TG 20:1_36:3

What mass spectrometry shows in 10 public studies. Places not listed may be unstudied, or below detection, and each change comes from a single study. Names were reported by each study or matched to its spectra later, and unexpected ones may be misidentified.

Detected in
- blood plasma (Homo sapiens)  3 studies
- blood serum (Homo sapiens)  1 study
- umbilical cord blood plasma (Homo sapiens)  1 study
- MCF-7 cells (Homo sapiens)  1 study
- T-47D cells (Homo sapiens)  1 study
- A549 cells (Homo sapiens)  1 study
- bone marrow-derived macrophages (Mus musculus)  1 study
- liver (Mus musculus)  1 study
- white adipose tissue (Myotis lucifugus)  1 study

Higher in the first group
- bone marrow-derived macrophages from male C57BL/6J mice | TLR2 ligand (48 h) vs no ligand, both preloaded with acetylated LDL | 1.8× (n=4)
- bone marrow-derived macrophages from male C57BL/6J mice | TLR3 ligand (48 h) vs no ligand, both preloaded with acetylated LDL | 3.6× (n=4)
- bone marrow-derived macrophages from male C57BL/6J mice | TLR4 ligand (48 h) vs no ligand, both preloaded with acetylated LDL | 3.7× (n=4)
- bone marrow-derived macrophages from male C57BL/6J mice | TLR7 ligand (48 h) vs no ligand, both preloaded with acetylated LDL | 4.2× (n=4)
- bone marrow-derived macrophages from male C57BL/6J mice | TLR9 ligand (48 h) vs no ligand, both preloaded with acetylated LDL | 1.9× (n=4)
- bone marrow-derived macrophages differentiated in culture from C57BL/6J mice | TLR2 ligand (48 h) vs untreated | 1.5× (n=4)
- bone marrow-derived macrophages differentiated in culture from C57BL/6J mice | TLR3 ligand (48 h) vs untreated | 19× (n=4)
- bone marrow-derived macrophages differentiated in culture from C57BL/6J mice | TLR4 ligand (48 h) vs untreated | 6.9× (n=4)
- bone marrow-derived macrophages differentiated in culture from C57BL/6J mice | TLR7 ligand (48 h) vs untreated | 2.2× (n=4)
- bone marrow-derived macrophages from C57BL/6J mice | TLR2 ligand (48 h) vs untreated | 1.6× (n=4)
- bone marrow-derived macrophages from C57BL/6J mice | TLR3 ligand (48 h) vs untreated | 27× (n=4)
- bone marrow-derived macrophages from C57BL/6J mice | TLR4 ligand (48 h) vs untreated | 7.5× (n=4)
- bone marrow-derived macrophages from C57BL/6J mice | TLR7 ligand (48 h) vs untreated | 3.8× (n=4)
- bone marrow-derived macrophages from C57BL/6J mice | TLR9 ligand (48 h) vs untreated | 2.2× (n=4)
- bone marrow-derived macrophages from C57BL/6J mice, wild-type | interferon-gamma vs untreated | 2.2× (n=4)
- bone marrow-derived macrophages from C57BL/6J mice, wild-type | TLR3 ligand vs untreated | 9× (n=4)
- bone marrow-derived macrophages from C57BL/6J mice, wild-type | TLR4 ligand vs untreated | 2.1× (n=4)
- bone marrow-derived macrophages from C57BL/6J mice, wild-type | TLR4 ligand plus interferon-gamma vs untreated | 6.6× (n=4); this study has 3 more such comparisons
- human MCF-7 breast cancer cells | giredestrant (1 nM, 7 days) vs DMSO | 1.6× (n=4)
- human MCF-7 breast cancer cells | palbociclib (200 nM, 7 days) vs DMSO | 2.5× (n=4)
- human MCF-7 breast cancer cells | giredestrant plus palbociclib (7 days) vs DMSO | 5.2× (n=4)

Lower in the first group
- human T-47D breast cancer cells | giredestrant plus palbociclib (7 days) vs DMSO | 1.7× (n=4)